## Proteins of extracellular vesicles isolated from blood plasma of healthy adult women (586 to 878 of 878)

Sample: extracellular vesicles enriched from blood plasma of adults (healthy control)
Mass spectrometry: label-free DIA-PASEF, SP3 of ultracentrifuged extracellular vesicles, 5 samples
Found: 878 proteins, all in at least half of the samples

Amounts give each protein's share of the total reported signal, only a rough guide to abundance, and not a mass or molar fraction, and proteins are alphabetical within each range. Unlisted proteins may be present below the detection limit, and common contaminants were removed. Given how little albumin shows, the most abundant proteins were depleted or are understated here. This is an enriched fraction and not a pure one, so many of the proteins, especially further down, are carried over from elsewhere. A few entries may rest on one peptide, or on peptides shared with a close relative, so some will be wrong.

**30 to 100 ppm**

| gene | accession | protein | annotated in |
| --- | --- | --- | --- |
| COL6A3 | P12111 | Collagen alpha-3(VI) chain | secreted and extracellular space |
| PAM | P19021 | Peptidyl-glycine alpha-amidating monooxygenase | cytoplasmic vesicle and secretory vesicle membrane |
| TUBB6 | Q9BUF5 | Tubulin beta-6 chain | cytoplasm and cytoskeleton |

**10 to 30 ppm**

| gene | accession | name | annotated in |
| --- | --- | --- | --- |
| ACADM | P11310 | Medium-chain specific acyl-CoA dehydrogenase, mitochondrial | mitochondrion |
| ACADVL | P49748 | Very long-chain specific acyl-CoA dehydrogenase, mitochondrial | mitochondrion |
| ACHE | P22303 | Acetylcholinesterase | synapse and secreted |
| ACTBL2 | Q562R1 | Beta-actin-like protein 2 | cytoplasm and cytoskeleton |
| ACTG1 | P63261 | Actin, cytoplasmic 2 | cytoplasm and cytoskeleton |
| ACTN2 | P35609 | Alpha-actinin-2 | cytoplasm and myofibril |
| ACTN4 | O43707 | Alpha-actinin-4 | nucleus and cytoplasm |
| ACTR3 | P61158 | Actin-related protein 3 | cytoplasm and cytoskeleton |
| ALDH16A1 | Q8IZ83 | Aldehyde dehydrogenase family 16 member A1 |  |
| ALDOC | P09972 | Fructose-bisphosphate aldolase C |  |
| ANPEP | P15144 | Aminopeptidase N | cell membrane |
| ANXA1 | P04083 | Annexin A1 | nucleus and cytoplasm |
| ANXA3 | P12429 | Annexin A3 |  |
| ANXA6 | P08133 | Annexin A6 | cytoplasm and melanosome |
| ANXA7 | P20073 | Annexin A7 |  |
| AQP1 | P29972 | Aquaporin-1 | cell membrane |
| AQR | O60306 | RNA helicase aquarius | nucleus and nucleoplasm |
| ARF4 | P18085 | ADP-ribosylation factor 4 | Golgi and membrane |
| ARHGDIA | P52565 | Rho GDP-dissociation inhibitor 1 | cytoplasm |
| ATP1B3 | P54709 | Sodium/potassium-transporting ATPase subunit beta-3 | apical cell membrane and basolateral cell membrane |
| ATP2A2 | P16615 | Sarcoplasmic/endoplasmic reticulum calcium ATPase 2 | endoplasmic reticulum and sarcoplasmic reticulum membrane |
| ATP2B4 | P23634 | Plasma membrane calcium-transporting ATPase 4 | cell membrane and cell projection |
| BASP1 | P80723 | Brain acid soluble protein 1 | cell membrane and cell projection |
| BCAM | P50895 | Basal cell adhesion molecule | cell membrane |
| BIN2 | Q9UBW5 | Bridging integrator 2 | cytoplasm and cell projection |
| BLTP2 | Q14667 | Bridge-like lipid transfer protein family member 2 | cell membrane and endoplasmic reticulum |
| BPGM | P07738 | Bisphosphoglycerate mutase |  |
| BSG | P35613 | Basigin | melanosome and cell membrane |
| BST1 | Q10588 | ADP-ribosyl cyclase/cyclic ADP-ribose hydrolase 2 | cell membrane |
| CALR | P27797 | Calreticulin | endoplasmic reticulum and cytoplasm |
| CANX | P27824 | Calnexin | endoplasmic reticulum and mitochondrion |
| CAPNS1 | P04632 | Calpain small subunit 1 | cytoplasm and cell membrane |
| CAPZA1 | P52907 | F-actin-capping protein subunit alpha-1 | cytoplasm and cytoskeleton |
| CCT2 | P78371 | T-complex protein 1 subunit beta | cytoplasm |
| CCT5 | P48643 | T-complex protein 1 subunit epsilon | cytoplasm and cytoskeleton |
| CD109 | Q6YHK3 | CD109 antigen | cell membrane |
| CD82 | P27701 | CD82 antigen | cell membrane and cytoplasmic vesicle |
| CDC42 | P60953 | Cell division control protein 42 homolog | cell membrane and cytoplasm |
| CDH13 | P55290 | Cadherin-13 | cell membrane and cytoplasm |
| CLINT1 | Q14677 | Clathrin interactor 1 | cytoplasm and perinuclear region |
| CLTC | Q00610 | Clathrin heavy chain 1 | cytoplasmic vesicle membrane and membrane |
| CNDP2 | Q96KP4 | Cytosolic non-specific dipeptidase | cytoplasm |
| CNP | P09543 | 2',3'-cyclic-nucleotide 3'-phosphodiesterase | membrane and melanosome |
| COL18A1 | P39060 | Collagen alpha-1(XVIII) chain | secreted and extracellular space |
| COPS2 | P61201 | COP9 signalosome complex subunit 2 | cytoplasm and nucleus |
| COPS3 | Q9UNS2 | COP9 signalosome complex subunit 3 | cytoplasm and nucleus |
| COPS4 | Q9BT78 | COP9 signalosome complex subunit 4 | cytoplasm and nucleus |
| CORO1A | P31146 | Coronin-1A | cytoplasm and cytoskeleton |
| CORO1C | Q9ULV4 | Coronin-1C | cell membrane and cell projection |
| CS | O75390 | Citrate synthase, mitochondrial | mitochondrion |
| CSK | P41240 | Tyrosine-protein kinase CSK | cytoplasm and cell membrane |
| CYFIP1 | Q7L576 | Cytoplasmic FMR1-interacting protein 1 | cytoplasm and perinuclear region |
| CYRIB | Q9NUQ9 | CYFIP-related Rac1 interactor B | membrane and mitochondrion |
| DBNL | Q9UJU6 | Drebrin-like protein | cytoplasm and cytoskeleton |
| DDB1 | Q16531 | DNA damage-binding protein 1 | cytoplasm and nucleus |
| DDI2 | Q5TDH0 | Protein DDI1 homolog 2 | cytoplasm and cytosol |
| DERA | Q9Y315 | Deoxyribose-phosphate aldolase | cytoplasm and cytoplasmic granule |
| DIAPH1 | O60610 | Protein diaphanous homolog 1 | cell membrane and cell projection |
| DMKN | Q6E0U4 | Dermokine | secreted |
| DNM1L | O00429 | Dynamin-1-like protein | cytoplasm and cytosol |
| DSTN | P60981 | Destrin |  |
| EEF1G | P26641 | Elongation factor 1-gamma |  |
| EIF4A1 | P60842 | Eukaryotic initiation factor 4A-I | cytoplasm and perinuclear region |
| EIF5A | P63241 | Eukaryotic translation initiation factor 5A-1 | cytoplasm and nucleus |
| ENPEP | Q07075 | Glutamyl aminopeptidase | cell membrane |
| ERBIN | Q96RT1 | Erbin | cell junction and hemidesmosome |
| ERP29 | P30040 | Endoplasmic reticulum resident protein 29 | endoplasmic reticulum and melanosome |
| EXTL2 | Q9UBQ6 | Exostosin-like 2 | endoplasmic reticulum and secreted |
| F8 | P00451 | Coagulation factor VIII | secreted and extracellular space |
| FCGR3B | O75015 | Low affinity immunoglobulin gamma Fc region receptor III-B | cell membrane and secreted |
| FHL1 | Q13642 | Four and a half LIM domains protein 1 | cytoplasm and nucleus |
| FSCN1 | Q16658 | Fascin | cytoplasm and cytosol |
| FYB1 | O15117 | FYN-binding protein 1 | cytoplasm and nucleus |
| G6PD | P11413 | Glucose-6-phosphate 1-dehydrogenase | cytoplasm and cytosol |
| GANAB | Q14697 | Neutral alpha-glucosidase AB | endoplasmic reticulum and Golgi |
| GDI2 | P50395 | Rab GDP dissociation inhibitor beta | cytoplasm and membrane |
| GET3 | O43681 | ATPase GET3 | cytoplasm and endoplasmic reticulum |
| GLIPR2 | Q9H4G4 | Golgi-associated plant pathogenesis-related protein 1 | Golgi |
| GNAZ | P19086 | Guanine nucleotide-binding protein G(z) subunit alpha | membrane |
| GNG12 | Q9UBI6 | Guanine nucleotide-binding protein G(I)/G(S)/G(O) subunit gamma-12 | cell membrane |
| GPX1 | P07203 | Glutathione peroxidase 1 | cytoplasm and mitochondrion |
| GRB2 | P62993 | Growth factor receptor-bound protein 2 | nucleus and cytoplasm |
| H4C1 | P62805 | Histone H4 | nucleus and chromosome |
| HBG2 | P69892 | Hemoglobin subunit gamma-2 |  |
| HLA-DRA/HLA-DQA2 | P01903 | HLA class II histocompatibility antigen, DR alpha chain | cell membrane and endoplasmic reticulum |
| HSP90AB1 | P08238 | Heat shock protein HSP 90-beta | cytoplasm and melanosome |
| HSPD1 | P10809 | 60 kDa heat shock protein, mitochondrial | mitochondrion |
| HSPG2 | P98160 | Basement membrane-specific heparan sulfate proteoglycan core protein | secreted and extracellular space |
| HYOU1 | Q9Y4L1 | Hypoxia up-regulated protein 1 | endoplasmic reticulum |
| ICAM1 | P05362 | Intercellular adhesion molecule 1 | membrane |
| ICAM2 | P13598 | Intercellular adhesion molecule 2 | membrane and cell projection |
| ICOSLG | O75144 | ICOS ligand | cell membrane |
| IDH2 | P48735 | Isocitrate dehydrogenase [NADP], mitochondrial | mitochondrion |
| IGFBP6 | P24592 | Insulin-like growth factor-binding protein 6 | secreted |
| IGHV1-24 | A0A0C4DH33 | Immunoglobulin heavy variable 1-24 | secreted and cell membrane |
| IGHV2-5 | P01817 | Immunoglobulin heavy variable 2-5 | secreted and cell membrane |
| IGHV2-70 | P01814 | Immunoglobulin heavy variable 2-70 | secreted and cell membrane |
| IGHV2-70D | A0A0C4DH43 | Immunoglobulin heavy variable 2-70D | secreted and cell membrane |
| IGHV3-23 | P01764 | Immunoglobulin heavy variable 3-23 | secreted and cell membrane |
| IGKV2-30 | P06310 | Immunoglobulin kappa variable 2-30 | secreted and cell membrane |
| IGLV3-1 | P01715 | Immunoglobulin lambda variable 3-1 | secreted and cell membrane |
| IGLV5-37 | A0A075B6J1 | Immunoglobulin lambda variable 5-37 | secreted and cell membrane |
| IQGAP2 | Q13576 | Ras GTPase-activating-like protein IQGAP2 |  |
| ITGA2 | P17301 | Integrin alpha-2 | membrane |
| ITGB2 | P05107 | Integrin beta-2 | cell membrane and membrane raft |
| KALRN | O60229 | Kalirin | cytoplasm and cytoskeleton |
| KIF2A | O00139 | Kinesin-like protein KIF2A | cytoplasm and cytoskeleton |
| KPNB1 | Q14974 | Importin subunit beta-1 | cytoplasm and nucleus |
| LCN2 | P80188 | Neutrophil gelatinase-associated lipocalin | secreted and cytoplasmic granule lumen |
| LYN | P07948 | Tyrosine-protein kinase Lyn | cell membrane and nucleus |
| MAN2A1 | Q16706 | Alpha-mannosidase 2 | Golgi |
| MAPRE2 | Q15555 | Microtubule-associated protein RP/EB family member 2 | cytoplasm and cytoskeleton |
| MINPP1 | Q9UNW1 | Multiple inositol polyphosphate phosphatase 1 | endoplasmic reticulum and secreted |
| MMP2 | P08253 | 72 kDa type IV collagenase | secreted and extracellular space |
| MMRN2 | Q9H8L6 | Multimerin-2 | secreted and extracellular space |
| MPO | P05164 | Myeloperoxidase | lysosome |
| MTHFD1 | P11586 | C-1-tetrahydrofolate synthase, cytoplasmic | cytoplasm |
| MYO1G | B0I1T2 | Unconventional myosin-Ig | cell membrane and cell projection |
| NAP1L1 | P55209 | Nucleosome assembly protein 1-like 1 | nucleus and melanosome |
| NAPA | P54920 | Alpha-soluble NSF attachment protein | cell membrane |
| NHLRC2 | Q8NBF2 | NHL repeat-containing protein 2 | cytoplasm and cytosol |
| NID1 | P14543 | Nidogen-1 | secreted and extracellular space |
| NIF3L1 | Q9GZT8 | NIF3-like protein 1 | cytoplasm and nucleus |
| NME1 | P15531 | Nucleoside diphosphate kinase A | cytoplasm and nucleus |
| NME2 | P22392 | Nucleoside diphosphate kinase B | cytoplasm and cell projection |
| NSF | P46459 | Vesicle-fusing ATPase | cytoplasm |
| NSFL1C | Q9UNZ2 | NSFL1 cofactor p47 | nucleus and Golgi |
| NUP210 | Q8TEM1 | Nuclear pore membrane glycoprotein 210 | nucleus and nuclear pore complex |
| OAF | Q86UD1 | Out at first protein homolog |  |
| OIT3 | Q8WWZ8 | Oncoprotein-induced transcript 3 protein | nucleus |
| OLA1 | Q9NTK5 | Obg-like ATPase 1 | cytoplasm and nucleus |
| P4HB | P07237 | Protein disulfide-isomerase | endoplasmic reticulum and melanosome |
| PACSIN2 | Q9UNF0 | Protein kinase C and casein kinase substrate in neurons protein 2 | cytoplasm and cytoskeleton |
| PAICS | P22234 | Bifunctional phosphoribosylaminoimidazole carboxylase/phosphoribosylaminoimidazole succinocarboxamide synthetase |  |
| PARK7 | Q99497 | Parkinson disease protein 7 | cell membrane and cytoplasm |
| PCBP1 | Q15365 | Poly(rC)-binding protein 1 | nucleus and cytoplasm |
| PCSK9 | Q8NBP7 | Proprotein convertase subtilisin/kexin type 9 | cytoplasm and secreted |
| PCYOX1 | Q9UHG3 | Prenylcysteine oxidase 1 | lysosome |
| PDCD10 | Q9BUL8 | Programmed cell death protein 10 | cytoplasm and Golgi |
| PDCD6 | O75340 | Programmed cell death protein 6 | endoplasmic reticulum and cytoplasmic vesicle |
| PDIA4 | P13667 | Protein disulfide-isomerase A4 | endoplasmic reticulum and melanosome |
| PDLIM1 | O00151 | PDZ and LIM domain protein 1 | cytoplasm and cytoskeleton |
| PFKL | P17858 | ATP-dependent 6-phosphofructokinase, liver type | cytoplasm |
| PFKP | Q01813 | ATP-dependent 6-phosphofructokinase, platelet type | cytoplasm |
| PGAM1 | P18669 | Phosphoglycerate mutase 1 |  |
| PGK1 | P00558 | Phosphoglycerate kinase 1 | cytoplasm and cytosol |
| PKLR | P30613 | Pyruvate kinase PKLR |  |
| PLA2G7 | Q13093 | Platelet-activating factor acetylhydrolase | secreted and extracellular space |
| PLEC | Q15149 | Plectin | cytoplasm and cytoskeleton |
| PMP2/FABP4 | P02689 | Myelin P2 protein | cytoplasm |
| PPIB | P23284 | Peptidyl-prolyl cis-trans isomerase B | virion and endoplasmic reticulum |
| PPP1CA | P62136 | Serine/threonine-protein phosphatase PP1-alpha catalytic subunit | cytoplasm and nucleus |
| PPP2CB/PPP2CA | P62714 | Serine/threonine-protein phosphatase 2A catalytic subunit beta isoform | cytoplasm and nucleus |
| PPP2R1A | P30153 | Serine/threonine-protein phosphatase 2A 65 kDa regulatory subunit A alpha isoform | cytoplasm and nucleus |
| PRDX5 | P30044 | Peroxiredoxin-5, mitochondrial | mitochondrion and cytoplasm |
| PRKACB | P22694 | cAMP-dependent protein kinase catalytic subunit beta | cytoplasm and cell membrane |
| PRKAR2B | P31323 | cAMP-dependent protein kinase type II-beta regulatory subunit | cytoplasm and cell membrane |
| PRMT5 | O14744 | Protein arginine N-methyltransferase 5 | cytoplasm and nucleus |
| PROCR | Q9UNN8 | Endothelial protein C receptor | membrane |
| PSMA2 | P25787 | Proteasome subunit alpha type-2 | cytoplasm and nucleus |
| PSMB5 | P28074 | Proteasome subunit beta type-5 | cytoplasm and nucleus |
| PSMC1 | P62191 | 26S proteasome regulatory subunit 4 | cytoplasm and nucleus |
| PSMC3 | P17980 | 26S proteasome regulatory subunit 6A | cytoplasm and nucleus |
| PSMC4 | P43686 | 26S proteasome regulatory subunit 6B | cytoplasm and nucleus |
| PSMC6 | P62333 | 26S proteasome regulatory subunit 10B | cytoplasm and nucleus |
| PSMD11 | O00231 | 26S proteasome non-ATPase regulatory subunit 11 | nucleus and cytoplasm |
| PSMD14 | O00487 | 26S proteasome non-ATPase regulatory subunit 14 |  |
| PSMD2 | Q13200 | 26S proteasome non-ATPase regulatory subunit 2 |  |
| PSTPIP2 | Q9H939 | Proline-serine-threonine phosphatase-interacting protein 2 | cytoplasm and membrane |
| PTPN6 | P29350 | Tyrosine-protein phosphatase non-receptor type 6 | cytoplasm and nucleus |
| PTPRG | P23470 | Receptor-type tyrosine-protein phosphatase gamma | membrane |
| PYGB | P11216 | Glycogen phosphorylase, brain form |  |
| RAB10 | P61026 | Ras-related protein Rab-10 | cytoplasmic vesicle membrane and Golgi |
| RAB11B | Q15907 | Ras-related protein Rab-11B | recycling endosome membrane and cytoplasmic vesicle |
| RAB14 | P61106 | Ras-related protein Rab-14 | recycling endosome and early endosome membrane |
| RAB6B | Q9NRW1 | Ras-related protein Rab-6B | Golgi and endoplasmic reticulum |
| RALB | P11234 | Ras-related protein Ral-B | cell membrane and midbody |
| RAN | P62826 | GTP-binding nuclear protein Ran | nucleus and cytoplasm |
| RAP2A | P10114 | Ras-related protein Rap-2a | midbody and cell projection |
| RASA3 | Q14644 | Ras GTPase-activating protein 3 | cell membrane |
| RDH11 | Q8TC12 | Retinol dehydrogenase 11 | endoplasmic reticulum |
| RHOA | P61586 | Transforming protein RhoA | cell membrane and cytoplasm |
| RHOC | P08134 | Rho-related GTP-binding protein RhoC | cell membrane and cleavage furrow |
| RHOG | P84095 | Rho-related GTP-binding protein RhoG | cell membrane |
| ROCK2 | O75116 | Rho-associated protein kinase 2 | cytoplasm and cell membrane |
| RP2 | O75695 | Protein XRP2 | cell membrane and cell projection |
| RTN4 | Q9NQC3 | Reticulon-4 | endoplasmic reticulum and cell membrane |
| SCFD1 | Q8WVM8 | Sec1 family domain-containing protein 1 | cytoplasm and endoplasmic reticulum |
| SDCBP | O00560 | Syntenin-1 | cell junction and focal adhesion |
| SELENBP1 | Q13228 | Methanethiol oxidase | nucleus and cytoplasm |
| SEPTIN11 | Q9NVA2 | Septin-11 | cytoplasm and cytoskeleton |
| SEPTIN2 | Q15019 | Septin-2 | cytoplasm and cytoskeleton |
| SEPTIN7 | Q16181 | Septin-7 | cytoplasm and chromosome |
| SERPINB1 | P30740 | Leukocyte elastase inhibitor | secreted and cytoplasm |
| SERPINB9 | P50453 | Serpin B9 | cytoplasm |
| SH3BGRL | O75368 | Adapter SH3BGRL | cytoplasm and cytosol |
| SKAP2 | O75563 | Src kinase-associated phosphoprotein 2 | cytoplasm |
| SLC2A3 | P11169 | Solute carrier family 2, facilitated glucose transporter member 3 | cell membrane and perikaryon |
| SLC3A2 | P08195 | Amino acid transporter heavy chain SLC3A2 | apical cell membrane and cell membrane |
| SLC44A1 | Q8WWI5 | Choline transporter-like protein 1 | cell membrane and mitochondrion |
| SNAP23 | O00161 | Synaptosomal-associated protein 23 | cell membrane and synapse |
| SNCA | P37840 | Alpha-synuclein | cytoplasm and membrane |
| SOD1 | P00441 | Superoxide dismutase [Cu-Zn] | cytoplasm and nucleus |
| SRC | P12931 | Proto-oncogene tyrosine-protein kinase Src | cell membrane and mitochondrion |
| STIM1 | Q13586 | Stromal interaction molecule 1 | cell membrane and endoplasmic reticulum |
| STX11 | O75558 | Syntaxin-11 | membrane and Golgi |
| STX7 | O15400 | Syntaxin-7 | early endosome membrane |
| STXBP2 | Q15833 | Syntaxin-binding protein 2 |  |
| STXBP3 | O00186 | Syntaxin-binding protein 3 | cytoplasm and cytosol |
| TFPI | P10646 | Tissue factor pathway inhibitor | secreted and microsome membrane |
| TKT | P29401 | Transketolase |  |
| TMBIM1 | Q969X1 | Protein lifeguard 3 | membrane and lysosome |
| TMEM40 | Q8WWA1 | Transmembrane protein 40 | membrane |
| TPM1 | P09493 | Tropomyosin alpha-1 chain | cytoplasm and cytoskeleton |
| TPP2 | P29144 | Tripeptidyl-peptidase 2 | cytoplasm and nucleus |
| TUBA1C | Q9BQE3 | Tubulin alpha-1C chain | cytoplasm and cytoskeleton |
| TUBA3C/TUBA3D | P0DPH7 | Tubulin alpha-3C chain | cytoplasm and cytoskeleton |
| TUBA8 | Q9NY65 | Tubulin alpha-8 chain | cytoplasm and cytoskeleton |
| TYMP | P19971 | Thymidine phosphorylase |  |
| UBA1 | P22314 | Ubiquitin-like modifier-activating enzyme 1 | cytoplasm and mitochondrion |
| UGGT1 | Q9NYU2 | UDP-glucose:glycoprotein glucosyltransferase 1 | endoplasmic reticulum |
| UGP2 | Q16851 | UTP--glucose-1-phosphate uridylyltransferase | cytoplasm |
| UNC13D | Q70J99 | Protein unc-13 homolog D | cytoplasm and membrane |
| USP5 | P45974 | Ubiquitin carboxyl-terminal hydrolase 5 | cytoplasm and stress granule |
| VAPA | Q9P0L0 | Vesicle-associated membrane protein-associated protein A | endoplasmic reticulum and cell membrane |
| VASP | P50552 | Vasodilator-stimulated phosphoprotein | cytoplasm and cytoskeleton |
| VCAM1 | P19320 | Vascular cell adhesion protein 1 | cell membrane and secreted |
| VDAC3 | Q9Y277 | Non-selective voltage-gated ion channel VDAC3 | mitochondrion and membrane |
| VWF | P04275 | von Willebrand factor | secreted and extracellular space |
| YWHAQ | P27348 | 14-3-3 protein theta | cytoplasm |

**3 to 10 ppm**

| symbol | accession | name | annotated in |
| --- | --- | --- | --- |
| AMPD2 | Q01433 | AMP deaminase 2 |  |
| AP2B1 | P63010 | AP-2 complex subunit beta | cell membrane and membrane |
| ARCN1 | P48444 | Coatomer subunit delta | cytoplasm and Golgi |
| ATP6V1G1 | O75348 | V-type proton ATPase subunit G 1 | apical cell membrane |
| ATP6V1H | Q9UI12 | V-type proton ATPase subunit H | cytoplasmic vesicle and clathrin-coated vesicle membrane |
| CAB39 | Q9Y376 | Calcium-binding protein 39 | cytoplasm |
| CFAP57 | Q96MR6 | Cilia- and flagella-associated protein 57 | cytoplasm and cytoskeleton |
| CPNE2 | Q96FN4 | Copine-2 | cytoplasm and nucleus |
| CR1 | P17927 | Complement receptor type 1 | membrane |
| CTSE | P14091 | Cathepsin E | endosome |
| DHTKD1 | Q96HY7 | 2-oxoadipate dehydrogenase complex component E1 | mitochondrion |
| ERAP1 | Q9NZ08 | Endoplasmic reticulum aminopeptidase 1 | endoplasmic reticulum |
| FASN | P49327 | Fatty acid synthase | cytoplasm and melanosome |
| FBXO7 | Q9Y3I1 | F-box only protein 7 | cytoplasm and nucleus |
| GCLC | P48506 | Glutamate--cysteine ligase catalytic subunit |  |
| GMPR | P36959 | GMP reductase 1 |  |
| GPI | P06744 | Glucose-6-phosphate isomerase | cytoplasm and secreted |
| GSPT1 | P15170 | Eukaryotic peptide chain release factor GTP-binding subunit ERF3A |  |
| HPCAL1 | P37235 | Hippocalcin-like protein 1 | membrane |
| HPRT1 | P00492 | Hypoxanthine-guanine phosphoribosyltransferase | cytoplasm |
| IDH1 | O75874 | Isocitrate dehydrogenase [NADP] cytoplasmic | cytoplasm and cytosol |
| IPO7 | O95373 | Importin-7 | cytoplasm and nucleus |
| ITGAM | P11215 | Integrin alpha-M | cell membrane and membrane raft |
| LRRC57 | Q8N9N7 | Leucine-rich repeat-containing protein 57 | membrane |
| LTA4H | P09960 | Leukotriene A-4 hydrolase | cytoplasm |
| MAP4K4/MINK1/TNIK | O95819 | Mitogen-activated protein kinase kinase kinase kinase 4 | cytoplasm |
| MAPRE1 | Q15691 | Microtubule-associated protein RP/EB family member 1 | cytoplasm and cytoskeleton |
| MYO1C | O00159 | Unconventional myosin-Ic | cytoplasm and nucleus |
| OSTF1 | Q92882 | Osteoclast-stimulating factor 1 | cytoplasm |
| PCMT1 | P22061 | Protein-L-isoaspartate(D-aspartate) O-methyltransferase | cytoplasm and cytosol |
| PDIA6 | Q15084 | Protein disulfide-isomerase A6 | endoplasmic reticulum and cell membrane |
| PHB2 | Q99623 | Prohibitin-2 | mitochondrion and cytoplasm |
| PLXNA4 | Q9HCM2 | Plexin-A4 | cell membrane |
| PRAP1 | Q96NZ9 | Proline-rich acidic protein 1 | secreted and endoplasmic reticulum |
| PSMC5 | P62195 | 26S proteasome regulatory subunit 8 | cytoplasm and nucleus |
| PSME2 | Q9UL46 | Proteasome activator complex subunit 2 |  |
| RALA | P11233 | Ras-related protein Ral-A | cell membrane and cleavage furrow |
| RASGRP2 | Q7LDG7 | RAS guanyl-releasing protein 2 | cytoplasm and cytosol |
| RNASE4 | P34096 | Ribonuclease 4 | secreted |
| RPLP2 | P05387 | Large ribosomal subunit protein P2 |  |
| RRAS | P10301 | Ras-related protein R-Ras | cell membrane |
| RUVBL1 | Q9Y265 | RuvB-like 1 | nucleus and nucleoplasm |
| SH3BGRL2 | Q9UJC5 | SH3 domain-binding glutamic acid-rich-like protein 2 | nucleus |
| SLC44A2 | Q8IWA5 | Choline transporter-like protein 2 | cell membrane and mitochondrion |
| STAT3 | P40763 | Signal transducer and activator of transcription 3 | cytoplasm and nucleus |
| STK10 | O94804 | Serine/threonine-protein kinase 10 | cell membrane |
| STK24 | Q9Y6E0 | Serine/threonine-protein kinase 24 | cytoplasm and nucleus |
| SYTL4 | Q96C24 | Synaptotagmin-like protein 4 | membrane and cell membrane |
| TAOK3 | Q9H2K8 | Serine/threonine-protein kinase TAO3 | cytoplasm and cell membrane |
| TSG101 | Q99816 | Tumor susceptibility gene 101 protein | cytoplasm and early endosome membrane |
| TXNL1 | O43396 | Thioredoxin-like protein 1 | cytoplasm and nucleus |
| UBAC1 | Q9BSL1 | Ubiquitin-associated domain-containing protein 1 | cytoplasm |
| UBR4 | Q5T4S7 | E3 ubiquitin-protein ligase UBR4 | cytoplasm and cytoskeleton |
| UQCRC2 | P22695 | Cytochrome b-c1 complex subunit 2, mitochondrial | mitochondrion |
| USP9X | Q93008 | Ubiquitin carboxyl-terminal hydrolase 9X | cytoplasm and cytosol |
| VDAC2 | P45880 | Non-selective voltage-gated ion channel VDAC2 | mitochondrion and membrane |

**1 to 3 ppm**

| gene | protein id | protein | annotated in |
| --- | --- | --- | --- |
| COPS5 | Q92905 | COP9 signalosome complex subunit 5 | cytoplasm and cytosol |
| OXSR1 | O95747 | Serine/threonine-protein kinase OSR1 | cytoplasm |
| TKFC | Q3LXA3 | Triokinase/FMN cyclase |  |

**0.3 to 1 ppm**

| gene | protein id | protein |
| --- | --- | --- |
| PSMD7 | P51665 | 26S proteasome non-ATPase regulatory subunit 7 |